Title: DG 14:0_22:0

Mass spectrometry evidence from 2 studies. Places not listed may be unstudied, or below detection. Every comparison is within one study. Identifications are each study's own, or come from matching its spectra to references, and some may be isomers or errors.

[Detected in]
- liver (Mus musculus); 1 study
- liver tumor (Mus musculus); 1 study

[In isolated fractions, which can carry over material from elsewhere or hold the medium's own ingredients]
- SH-SY5Y cells, endolysosomes (Homo sapiens); 1 study